Title: DNA-directed RNA polymerase III subunit RPC8 (Polr3h), Mus musculus

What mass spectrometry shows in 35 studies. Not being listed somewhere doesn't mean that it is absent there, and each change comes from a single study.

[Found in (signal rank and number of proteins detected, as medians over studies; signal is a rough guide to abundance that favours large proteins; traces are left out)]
- spinal cord stem cell cultures — no. 2700 of 7700 (1 study)
- activated B cells — no. 3200 of 7800 (2 studies, 1900 to 4500)
- astrocytes — no. 2900 of 6100 (1 study)
- cultured microglia — no. 3200 of 7000 (1 study)
- spermatocytes — no. 3600 of 7000 (1 study)
- IMG microglial cells — no. 4500 of 8300 (1 study)
- CD8+ T cells — no. 4200 of 7100 (3 studies, 4000 to 4900)
- embryonic stem cells — no. 4300 of 7200 (5 studies, 3000 to 5500)
- B16-F10 cells — no. 4400 of 7400 (1 study)
- hepatoma cells — no. 4900 of 8600 (1 study)
- podocytes — no. 4500 of 7400 (1 study)
- primary myoblasts — no. 4100 of 6000 (1 study)
- testis — no. 5200 of 9600 (2 studies, 4400 to 5900)
- microglia — no. 4500 of 7000 (1 study)
- kidney — no. 4500 of 6800 (1 study)
- blood progenitor cells — no. 5000 of 8300 (1 study)
- primary neurons — no. 5400 of 9200 (1 study)
- BV-2 cells — no. 5100 of 8100 (1 study)
- embryonic fibroblasts — no. 5300 of 8800 (3 studies, 4600 to 5400)
- subcutaneous adipose tissue — no. 5900 of 8700 (1 study)
- visceral adipose tissue — no. 5900 of 8700 (1 study)

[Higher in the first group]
- activated vs naive, in primary B cells from mouse lymph nodes: 5.3x (n=3)
- LPS and IL-4 (24 h) vs naive, in CD19+ B cells sorted from lymph nodes of adult C57BL/6 mice: 5.1x (n=3)
- anti-CD40 (40 h) vs naive, in B cells purified from lymph nodes of adult C57BL/6 mice: 1.9x (n=3)
- anti-CD40 + IL-4 (40 h) vs naive, in B cells purified from lymph nodes of adult C57BL/6 mice: 3x (n=3)
- anti-IgM (40 h) vs naive, in B cells purified from lymph nodes of adult C57BL/6 mice: 2.2x (n=3)
- anti-IgM + anti-CD40 (40 h) vs naive, in B cells purified from lymph nodes of adult C57BL/6 mice: 2.6x (n=3); this study has 2 more such comparisons
- CD3/CD28 activation for 24 h vs non-stimulated, empty vector, in primary CD4+ T cells from mice transduced with an empty vector: 1.7x (n=4)
- CD3/CD28 activation for 48 h vs non-stimulated, empty vector, in primary CD4+ T cells from mice transduced with an empty vector: 1.7x (n=4)
- CD3/CD28 stimulation for 48 h vs not stimulated, Foxk1 knockout, in CD8+ T cells from wild-type mice: 1.7x (n=4)
- day 3 vs day 0 of reprogramming, wild-type, in mouse embryonic fibroblasts and early iPSC colonies during reprogramming with Yamanaka factors: 3.8x (n=3)
- day 3 vs day 0 of reprogramming, CYLD-deficient, in mouse embryonic fibroblasts and early iPSC colonies during reprogramming with Yamanaka factors: 2.4x (n=3)
- 48 h vs 0 h, in mouse embryonic stem cell-derived gastruloids: 2.2x (n=3)
- Foxn1 overexpression vs GFP control, both in normoxia, in cultured mouse keratinocytes co-cultured with dermal fibroblasts: 1.5x
- Foxn1 overexpression vs GFP control, both in hypoxia, in cultured mouse keratinocytes co-cultured with dermal fibroblasts: 3.1x

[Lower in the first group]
- Eif4a1 knockout vs wild type, in splenic B cells from Cd23-cre mice activated for 24 h on CD40L-expressing feeder cells with IL-4: 4.3x (n=3)
- Myc knockout vs control, in splenic follicular B cells from mice, sorted and activated in culture with anti-IgM and IL-4 for 24 h: 8.2x (n=3)
- MYCi361 vs untreated, both activated, in primary B cells from mouse lymph nodes: 2.3x (n=3)
- CYLD-deficient vs wild-type, day 3 of reprogramming, in mouse embryonic fibroblasts and early iPSC colonies during reprogramming with Yamanaka factors: 2.2x (n=3)
- zygotene vs leptotene spermatocytes, in sorted male germ cells from mouse testis: 2.9x (n=3)
- early pachytene vs zygotene spermatocytes, in sorted male germ cells from mouse testis: 3.2x (n=3)

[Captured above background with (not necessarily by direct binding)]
- poly(A:U) vs poly(U), in nucleic acid affinity pull-downs from lysates of mouse RAW 264.7 macrophages: quantified only in poly(A:U) (n=4)

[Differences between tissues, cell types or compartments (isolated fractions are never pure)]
- nucleus vs cytosol, in mouse neural stem cells: 1.7x lower (n=4)